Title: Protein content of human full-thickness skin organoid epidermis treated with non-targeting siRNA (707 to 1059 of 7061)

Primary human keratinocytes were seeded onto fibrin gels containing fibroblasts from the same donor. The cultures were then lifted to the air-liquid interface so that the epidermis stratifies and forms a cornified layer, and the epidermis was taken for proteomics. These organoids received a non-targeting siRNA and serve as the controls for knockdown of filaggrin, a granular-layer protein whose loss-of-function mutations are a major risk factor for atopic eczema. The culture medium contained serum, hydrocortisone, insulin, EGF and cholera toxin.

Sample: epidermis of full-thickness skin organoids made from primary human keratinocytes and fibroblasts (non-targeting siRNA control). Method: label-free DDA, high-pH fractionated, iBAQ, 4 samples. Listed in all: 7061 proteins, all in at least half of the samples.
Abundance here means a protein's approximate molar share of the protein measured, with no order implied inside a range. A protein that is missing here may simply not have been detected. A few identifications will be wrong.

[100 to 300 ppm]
Symbol	Accession	Description
ABHD14B	Q96IU4	Putative protein-lysine deacylase ABHD14B
ARPC5	O15511	Actin-related protein 2/3 complex subunit 5
ASAH1	Q13510	Acid ceramidase
BSG	P35613	Basigin
C1QBP	Q07021	Complement component 1 Q subcomponent-binding protein, mitochondrial
CALB2	P22676	Calretinin
CANX	P27824	Calnexin
CBR3	O75828	Carbonyl reductase [NADPH] 3
CHMP5	Q9NZZ3	Charged multivesicular body protein 5
CNPY2	Q9Y2B0	Protein canopy homolog 2
COPA	P53621	Coatomer subunit alpha
COPZ1	P61923	Coatomer subunit zeta-1
CRYZ	Q08257	Quinone oxidoreductase
CSNK2B	P67870	Casein kinase II subunit beta
CTNNBIP1	Q9NSA3	Beta-catenin-interacting protein 1
CYB5B	O43169	Cytochrome b5 type B
DAD1	P61806	Dolichyl-diphosphooligosaccharide--protein glycosyltransferase subunit DAD1
DARS1	P14868	Aspartate--tRNA ligase, cytoplasmic
DDX5	P17844	Probable ATP-dependent RNA helicase DDX5
DHCR7	Q9UBM7	7-dehydrocholesterol reductase
DLST	P36957	Dihydrolipoyllysine-residue succinyltransferase component of 2-oxoglutarate dehydrogenase complex, mitochondrial
DYNLRB1/DYNLRB2	Q9NP97	Dynein light chain roadblock-type 1
ECHS1	P30084	Enoyl-CoA hydratase, mitochondrial
EIF3A	Q14152	Eukaryotic translation initiation factor 3 subunit A
EPS8L2	Q9H6S3	Epidermal growth factor receptor kinase substrate 8-like protein 2
FARSB	Q9NSD9	Phenylalanine--tRNA ligase beta subunit
G6PD	P11413	Glucose-6-phosphate 1-dehydrogenase
GET3	O43681	ATPase GET3
GM2A	P17900	Ganglioside GM2 activator
HPRT1	P00492	Hypoxanthine-guanine phosphoribosyltransferase
HSPA6	P17066	Heat shock 70 kDa protein 6
LANCL1	O43813	Glutathione S-transferase LANCL1
LYPD3	O95274	Ly6/PLAUR domain-containing protein 3
MAPRE1	Q15691	Microtubule-associated protein RP/EB family member 1
MCTS1	Q9ULC4	Malignant T-cell-amplified sequence 1
ME1	P48163	NADP-dependent malic enzyme
MGLL	Q99685	Monoglyceride lipase
NANS	Q9NR45	N-acetylneuraminate-9-phosphate synthase
NDUFA13	Q9P0J0	NADH dehydrogenase [ubiquinone] 1 alpha subcomplex subunit 13
NIT2	Q9NQR4	Omega-amidase NIT2
NMES1	Q9C002	Normal mucosa of esophagus-specific gene 1 protein
NUDT5	Q9UKK9	ADP-sugar pyrophosphatase
OSTF1	Q92882	Osteoclast-stimulating factor 1
PAICS	P22234	Bifunctional phosphoribosylaminoimidazole carboxylase/phosphoribosylaminoimidazole succinocarboxamide synthetase
PDAP1	Q13442	28 kDa heat- and acid-stable phosphoprotein
PDZK1IP1	Q13113	PDZK1-interacting protein 1
PGRMC2	O15173	Membrane-associated progesterone receptor component 2
PMVK	Q15126	Phosphomevalonate kinase
PSMB6	P28072	Proteasome subunit beta type-6
PSMB7	Q99436	Proteasome subunit beta type-7
PSMD1	Q99460	26S proteasome non-ATPase regulatory subunit 1
PSMD12	O00232	26S proteasome non-ATPase regulatory subunit 12
PSMD13	Q9UNM6	26S proteasome non-ATPase regulatory subunit 13
PSMD5	Q16401	26S proteasome non-ATPase regulatory subunit 5
RAB18	Q9NP72	Ras-related protein Rab-18
RAB5B	P61020	Ras-related protein Rab-5B
RTCB	Q9Y3I0	RNA-splicing ligase RtcB homolog
RTRAF	Q9Y224	RNA transcription, translation and transport factor protein
SBDS	Q9Y3A5	Ribosome maturation protein SBDS
SERBP1	Q8NC51	SERPINE1 mRNA-binding protein 1
SH3GLB1	Q9Y371	Endophilin-B1
SLC2A1	P11166	Solute carrier family 2, facilitated glucose transporter member 1
SNRPB/SNRPN	P14678	Small nuclear ribonucleoprotein-associated proteins B and B'
SNRPD1	P62314	Small nuclear ribonucleoprotein Sm D1
SNU13	P55769	NHP2-like protein 1
SNX6	Q9UNH7	Sorting nexin-6
SPCS1	Q9Y6A9	Signal peptidase complex subunit 1
TCN1	P20061	Transcobalamin-1
TMED2	Q15363	Transmembrane emp24 domain-containing protein 2
TOLLIP	Q9H0E2	Toll-interacting protein
TOM1	O60784	Target of Myb1 membrane trafficking protein
TRIM16	O95361	Tripartite motif-containing protein 16
TUBB4A	P04350	Tubulin beta-4A chain
TWF2	Q6IBS0	Twinfilin-2
UBE2D3/UBE2D2	P61077	Ubiquitin-conjugating enzyme E2 D3
UBE2K	P61086	Ubiquitin-conjugating enzyme E2 K
UCHL3	P15374	Ubiquitin carboxyl-terminal hydrolase isozyme L3
UQCRC2	P22695	Cytochrome b-c1 complex subunit 2, mitochondrial
VCL	P18206	Vinculin
VPS26A	O75436	Vacuolar protein sorting-associated protein 26A
VPS35	Q96QK1	Vacuolar protein sorting-associated protein 35
YWHAH	Q04917	14-3-3 protein eta

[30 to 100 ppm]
Symbol	Protein id	Description
ABCE1	P61221	ATP-binding cassette sub-family E member 1
ACADM	P11310	Medium-chain specific acyl-CoA dehydrogenase, mitochondrial
ACAT2	Q9BWD1	Acetyl-CoA acetyltransferase, cytosolic
ACO2	Q99798	Aconitate hydratase, mitochondrial
ACOT13	Q9NPJ3	Acyl-coenzyme A thioesterase 13
ACP1	P24666	Low molecular weight phosphotyrosine protein phosphatase
ACSL3	O95573	Fatty acid CoA ligase Acsl3
ADH5	P11766	Alcohol dehydrogenase class-3
AHSA1	O95433	Activator of 90 kDa heat shock protein ATPase homolog 1
AIMP1	Q12904	Aminoacyl tRNA synthase complex-interacting multifunctional protein 1
AIMP2	Q13155	Aminoacyl tRNA synthase complex-interacting multifunctional protein 2
AP1B1	Q10567	AP-1 complex subunit beta-1
AP1G1	O43747	AP-1 complex subunit gamma-1
APEH	P13798	Acylamino-acid-releasing enzyme
APEX1	P27695	DNA repair nuclease/redox regulator APEX1
ARPC1B	O15143	Actin-related protein 2/3 complex subunit 1B
ATL3	Q6DD88	Atlastin-3
ATP5PB	P24539	ATP synthase peripheral stalk subunit b, mitochondrial
ATP6V0C	P27449	V-type proton ATPase 16 kDa proteolipid subunit c
ATP6V1H	Q9UI12	V-type proton ATPase subunit H
BICD2	Q8TD16	Protein bicaudal D homolog 2
BID	P55957	BH3-interacting domain death agonist
BLVRA	P53004	Biliverdin reductase A
BZW2	Q9Y6E2	eIF5-mimic protein 1
CA12	O43570	Carbonic anhydrase 12
CACYBP	Q9HB71	Calcyclin-binding protein
Calm2	P0DP30	Calmodulin-2
CAPZA2	P47755	F-actin-capping protein subunit alpha-2
CASP1	P29466	Caspase-1
CAV1	Q03135	Caveolin-1
CAVIN1	Q6NZI2	Caveolae-associated protein 1
CCDC124	Q96CT7	Coiled-coil domain-containing protein 124
CD44	P16070	CD44 antigen
CDC37	Q16543	Hsp90 co-chaperone Cdc37
CES2	O00748	Cocaine esterase
CLCA4	Q14CN2	Calcium-activated chloride channel regulator 4
CLIC4	Q9Y696	Chloride intracellular channel protein 4
CLINT1	Q14677	Clathrin interactor 1
COMMD3	Q9UBI1	COMM domain-containing protein 3
COPB1	P53618	Coatomer subunit beta
COPE	O14579	Coatomer subunit epsilon
COX6B1	P14854	Cytochrome c oxidase subunit 6B1
CPNE1	Q99829	Copine-1
CREG1	O75629	Protein CREG1
CST3	P01034	Cystatin-C
CSTA	P01040	Cystatin-A
CTNNB1	P35222	Catenin beta-1
CTSV	O60911	Cathepsin L2
CYCS	P99999	Cytochrome c
CYFIP1	Q7L576	Cytoplasmic FMR1-interacting protein 1
CYSRT1	A8MQ03	Cysteine-rich tail protein 1
DDOST	P39656	Dolichyl-diphosphooligosaccharide--protein glycosyltransferase 48 kDa subunit
DDX17	Q92841	Probable ATP-dependent RNA helicase DDX17
DMKN	Q6E0U4	Dermokine
DNM1L	O00429	Dynamin-1-like protein
DNPH1	O43598	5-hydroxymethyl-dUMP N-hydrolase
EEF1E1	O43324	Eukaryotic translation elongation factor 1 epsilon-1
EHD1	Q9H4M9	EH domain-containing protein 1
EIF1AX/EIF1AY	P47813	Eukaryotic translation initiation factor 1A, X-chromosomal
EIF2S2	P20042	Eukaryotic translation initiation factor 2 subunit 2
EIF3B	P55884	Eukaryotic translation initiation factor 3 subunit B
EIF3C/EIF3CL	Q99613	Eukaryotic translation initiation factor 3 subunit C
EIF3D	O15371	Eukaryotic translation initiation factor 3 subunit D
EIF3G	O75821	Eukaryotic translation initiation factor 3 subunit G
EIF3I	Q13347	Eukaryotic translation initiation factor 3 subunit I
EIF3K	Q9UBQ5	Eukaryotic translation initiation factor 3 subunit K
EIF4A3	P38919	Eukaryotic initiation factor 4A-III
EIF4E	P06730	Eukaryotic translation initiation factor 4E
EIF5	P55010	Eukaryotic translation initiation factor 5
ELOB	Q15370	Elongin-B
ENSA	O43768	Alpha-endosulfine
EPHX1	P07099	Epoxide hydrolase 1
EPRS1	P07814	Bifunctional glutamate/proline--tRNA ligase
ERMP1	Q7Z2K6	Endoplasmic reticulum metallopeptidase 1
FAM162A	Q96A26	Protein FAM162A
FAM3C	Q92520	Protein FAM3C
FARSA	Q9Y285	Phenylalanine--tRNA ligase alpha subunit
FDXR	P22570	NADPH:adrenodoxin oxidoreductase, mitochondrial
FIS1	Q9Y3D6	Mitochondrial fission 1 protein
FKBP3	Q00688	Peptidyl-prolyl cis-trans isomerase FKBP3
FKBP4	Q02790	Peptidyl-prolyl cis-trans isomerase FKBP4
FXYD3	Q14802	FXYD domain-containing ion transport regulator 3
GALE	Q14376	UDP-glucose 4-epimerase
GART	P22102	Trifunctional purine biosynthetic protein adenosine-3
GATD3	P0DPI2	Glutamine amidotransferase-like class 1 domain-containing protein 3, mitochondrial
GLRX3	O76003	Glutaredoxin-3
GNAI3	P08754	Guanine nucleotide-binding protein G(i) subunit alpha-3
GSPT1	P15170	Eukaryotic peptide chain release factor GTP-binding subunit ERF3A
GSS	P48637	Glutathione synthetase
HARS1	P12081	Histidine--tRNA ligase, cytoplasmic
HDLBP	Q00341	Vigilin
HMGCS1	Q01581	Hydroxymethylglutaryl-CoA synthase, cytoplasmic
HMOX2	P30519	Heme oxygenase 2
HNRNPA0	Q13151	Heterogeneous nuclear ribonucleoprotein A0
HNRNPH2	P55795	Heterogeneous nuclear ribonucleoprotein H2
HNRNPR	O43390	Heterogeneous nuclear ribonucleoprotein R
Hras	Q61411	GTPase HRas
HSDL2	Q6YN16	Hydroxysteroid dehydrogenase-like protein 2
HSPBP1	Q9NZL4	Hsp70-binding protein 1
HYPK	Q9NX55	Huntingtin-interacting protein K
IARS1	P41252	Isoleucine--tRNA ligase, cytoplasmic
IDE	P14735	Insulin-degrading enzyme
IDI1	Q13907	Isopentenyl-diphosphate Delta-isomerase 1
ILF3	Q12906	Interleukin enhancer-binding factor 3
IPO7	O95373	Importin-7
IRF6	O14896	Interferon regulatory factor 6
ISOC2	Q96AB3	Isochorismatase domain-containing protein 2
ITGB4	P16144	Integrin beta-4
KARS1	Q15046	Lysine--tRNA ligase
KHSRP	Q92945	Far upstream element-binding protein 2
KIF5B	P33176	Kinesin-1 heavy chain
KPNA4	O00629	Importin subunit alpha-3
LAMP1	P11279	Lysosome-associated membrane glycoprotein 1
LAMTOR1	Q6IAA8	Ragulator complex protein LAMTOR1
LAMTOR5	O43504	Ragulator complex protein LAMTOR5
LARS1	Q9P2J5	Leucine--tRNA ligase, cytoplasmic
LASP1	Q14847	LIM and SH3 domain protein 1
LETM1	O95202	Mitochondrial proton/calcium exchanger protein
LRPPRC	P42704	Leucine-rich PPR motif-containing protein, mitochondrial
LRRC47	Q8N1G4	Leucine-rich repeat-containing protein 47
MANF	P55145	Mesencephalic astrocyte-derived neurotrophic factor
MAOA	P21397	Amine oxidase [flavin-containing] A
MAPK14	Q16539	Mitogen-activated protein kinase 14
MATR3	P43243	Matrin-3
METAP1	P53582	Methionine aminopeptidase 1
MPST	P25325	3-mercaptopyruvate sulfurtransferase
MRPL12	P52815	Large ribosomal subunit protein bL12m
MRPL21	Q7Z2W9	Large ribosomal subunit protein bL21m
MRPL53	Q96EL3	Large ribosomal subunit protein mL53
MT-ATP8	P03928	ATP synthase F(0) complex subunit 8
MTHFD1	P11586	C-1-tetrahydrofolate synthase, cytoplasmic
MYH14	Q7Z406	Myosin-14
MYO1B	O43795	Unconventional myosin-Ib
NAA50	Q9GZZ1	N-alpha-acetyltransferase 50
NAP1L4	Q99733	Nucleosome assembly protein 1-like 4
NAPRT	Q6XQN6	Nicotinate phosphoribosyltransferase
NCKAP1	Q9Y2A7	Nck-associated protein 1
NDUFA10	O95299	NADH dehydrogenase [ubiquinone] 1 alpha subcomplex subunit 10, mitochondrial
NDUFA4	O00483	Cytochrome c oxidase subunit NDUFA4
NDUFA5	Q16718	NADH dehydrogenase [ubiquinone] 1 alpha subcomplex subunit 5
NDUFB10	O96000	NADH dehydrogenase [ubiquinone] 1 beta subcomplex subunit 10
NDUFB4	O95168	NADH dehydrogenase [ubiquinone] 1 beta subcomplex subunit 4
NDUFB5	O43674	NADH dehydrogenase [ubiquinone] 1 beta subcomplex subunit 5, mitochondrial
NDUFS1	P28331	NADH-ubiquinone oxidoreductase 75 kDa subunit, mitochondrial
NDUFS3	O75489	NADH dehydrogenase [ubiquinone] iron-sulfur protein 3, mitochondrial
NDUFS5	O43920	NADH dehydrogenase [ubiquinone] iron-sulfur protein 5
NHERF1	O14745	Na(+)/H(+) exchange regulatory cofactor NHE-RF1
NLRX1	Q86UT6	NLR family member X1
NONO	Q15233	Non-POU domain-containing octamer-binding protein
NOP10	Q9NPE3	H/ACA ribonucleoprotein complex subunit 3
NPC2	P61916	NPC intracellular cholesterol transporter 2
NRBP1	Q9UHY1	Nuclear receptor-binding protein
NSDHL	Q15738	Sterol-4-alpha-carboxylate 3-dehydrogenase, decarboxylating
NSFL1C	Q9UNZ2	NSFL1 cofactor p47
NUCB1	Q02818	Nucleobindin-1
OAT	P04181	Ornithine aminotransferase, mitochondrial
OLA1	Q9NTK5	Obg-like ATPase 1
PBDC1	Q9BVG4	Protein PBDC1
PCYOX1	Q9UHG3	Prenylcysteine oxidase 1
PDCD6	O75340	Programmed cell death protein 6
PDHB	P11177	Pyruvate dehydrogenase E1 component subunit beta, mitochondrial
PDIA4	P13667	Protein disulfide-isomerase A4
PDXK	O00764	Pyridoxal kinase
PEA15	Q15121	Astrocytic phosphoprotein PEA-15
PFDN2	Q9UHV9	Prefoldin subunit 2
PFDN6	O15212	Prefoldin subunit 6
PHPT1	Q9NRX4	14 kDa phosphohistidine phosphatase
PITPNB	P48739	Phosphatidylinositol transfer protein beta isoform
PPA2	Q9H2U2	Inorganic pyrophosphatase 2, mitochondrial
PPP1R13L	Q8WUF5	RelA-associated inhibitor
PPP1R7	Q15435	Protein phosphatase 1 regulatory subunit 7
PPP2R2A	P63151	Serine/threonine-protein phosphatase 2A 55 kDa regulatory subunit B alpha isoform
PREP	P48147	Prolyl endopeptidase
PRKAR2A	P13861	cAMP-dependent protein kinase type II-alpha regulatory subunit
PRKCSH	P14314	Glucosidase 2 subunit beta
PSMD14	O00487	26S proteasome non-ATPase regulatory subunit 14
PSME3	P61289	Proteasome activator complex subunit 3
PTBP3	O95758	Polypyrimidine tract-binding protein 3
PTGR1	Q14914	Prostaglandin reductase 1
PTRH2	Q9Y3E5	Peptidyl-tRNA hydrolase 2, mitochondrial
PURA	Q00577	Transcriptional activator protein Pur-alpha
QARS1	P47897	Glutamine--tRNA ligase
RAB21	Q9UL25	Ras-related protein Rab-21
RAB25	P57735	Ras-related protein Rab-25
RAB38	P57729	Ras-related protein Rab-38
RAB5A	P20339	Ras-related protein Rab-5A
RAB8A	P61006	Ras-related protein Rab-8A
RALB	P11234	Ras-related protein Ral-B
RARRES1	P49788	Retinoic acid receptor responder protein 1
RBBP4	Q09028	Histone-binding protein RBBP4
RBMX	A5A6M3	RNA-binding motif protein, X chromosome
RDH11	Q8TC12	Retinol dehydrogenase 11
RDH12	Q96NR8	Retinol dehydrogenase 12
REEP5	Q00765	Receptor expression-enhancing protein 5
RHOG	P84095	Rho-related GTP-binding protein RhoG
RNPEP	Q9H4A4	Aminopeptidase B
RPA3	P35244	Replication protein A 14 kDa subunit
RPL37A	P61513	Large ribosomal subunit protein eL43
RTN3	O95197	Reticulon-3
RUVBL2	Q9Y230	RuvB-like 2
S100A7A	Q86SG5	Protein S100-A7A
SAMD9	Q5K651	Sterile alpha motif domain-containing protein 9
SAR1B	Q9Y6B6	Small COPII coat GTPase SAR1B
SCFD1	Q8WVM8	Sec1 family domain-containing protein 1
SDCBP2	Q9H190	Syntenin-2
SDR16C5	Q8N3Y7	Epidermal retinol dehydrogenase 2
SEC11A	P67812	Signal peptidase complex catalytic subunit SEC11A
SEC13	P55735	Protein SEC13 homolog
SEC24C	P53992	Protein transport protein Sec24C
SEC61A1	P61619	Protein transport protein Sec61 subunit alpha isoform 1
SEC61B	P60468	Protein transport protein Sec61 subunit beta
SEC61G	P60059	Protein transport protein Sec61 subunit gamma
SEPTIN8	Q92599	Septin-8
SH3GL1	Q99961	Endophilin-A2
SH3GLB2	Q9NR46	Endophilin-B2
SLC25A24	Q6NUK1	Mitochondrial adenyl nucleotide antiporter SLC25A24
SLC35A4	L0R6Q1	SLC35A4 upstream open reading frame protein
SNCG	O76070	Gamma-synuclein
SND1	Q7KZF4	Staphylococcal nuclease domain-containing protein 1
SNRPA1	P09661	U2 small nuclear ribonucleoprotein A'
SNX12	Q9UMY4	Sorting nexin-12
SNX3	O60493	Sorting nexin-3
SORD	Q00796	Sorbitol dehydrogenase
SPTBN2	O15020	Spectrin beta chain, non-erythrocytic 2
SRI	P30626	Sorcin
SRP9	P49458	Signal recognition particle 9 kDa protein
SRSF7	Q16629	Serine/arginine-rich splicing factor 7
SSR1	P43307	Translocon-associated protein subunit alpha
STAT1	P42224	Signal transducer and activator of transcription 1-alpha/beta
STRAP	Q9Y3F4	Serine-threonine kinase receptor-associated protein
STX12	Q86Y82	Syntaxin-12
SUB1	P53999	Activated RNA polymerase II transcriptional coactivator p15
SUCLG1	P53597	Succinate--CoA ligase [ADP/GDP-forming] subunit alpha, mitochondrial
SUCLG2	Q96I99	Succinate--CoA ligase [GDP-forming] subunit beta, mitochondrial
SURF4	O15260	Surfeit locus protein 4
TARDBP	Q13148	TAR DNA-binding protein 43
TARS1	P26639	Threonine--tRNA ligase 1, cytoplasmic
tfap2d	Q5RJ20	Transcription factor AP-2-delta
TFG	Q92734	Protein TFG
TIMM13	Q9Y5L4	Mitochondrial import inner membrane translocase subunit Tim13
TIMM8A	O60220	Mitochondrial import inner membrane translocase subunit Tim8 A
TMEM109	Q9BVC6	Voltage-gated monoatomic cation channel TMEM109
TMEM43	Q9BTV4	Transmembrane protein 43
TNKS1BP1	Q9C0C2	182 kDa tankyrase-1-binding protein
TOM1L2	Q6ZVM7	TOM1-like protein 2
TOMM22	Q9NS69	Mitochondrial import receptor subunit TOM22 homolog
TOMM70	O94826	Mitochondrial import receptor subunit TOM70
TP53I3	Q53FA7	Quinone oxidoreductase PIG3
TPD52	P55327	Tumor protein D52
TPD52L1	Q16890	Tumor protein D53
TRADD	Q15628	Tumor necrosis factor receptor type 1-associated DEATH domain protein
TRIM25	Q14258	E3 ubiquitin/ISG15 ligase TRIM25
TRIM28	Q13263	Transcription intermediary factor 1-beta
TTLL12	Q14166	Tubulin--tyrosine ligase-like protein 12
TUBB8	Q3ZCM7	Tubulin beta-8 chain
Ube2i	P63280	SUMO-conjugating enzyme UBC9
UBE2M	P61081	NEDD8-conjugating enzyme Ubc12
UBL5	Q9BZL1	Ubiquitin-like protein 5
UBXN1	Q04323	UBX domain-containing protein 1
UMPS	P11172	Uridine 5'-monophosphate synthase
UQCRQ	O14949	Cytochrome b-c1 complex subunit 8
USO1	O60763	General vesicular transport factor p115
USP14	P54578	Ubiquitin carboxyl-terminal hydrolase 14
VAPA	Q9P0L0	Vesicle-associated membrane protein-associated protein A
VDAC3	Q9Y277	Non-selective voltage-gated ion channel VDAC3
VPS25	Q9BRG1	Vacuolar protein-sorting-associated protein 25
VTA1	Q9NP79	Vacuolar protein sorting-associated protein VTA1 homolog
WASF2	Q9Y6W5	Actin-binding protein WASF2
WDR77	Q9BQA1	Methylosome protein WDR77
YBX3	P16989	Y-box-binding protein 3
ZNF706	Q9Y5V0	Zinc finger protein 706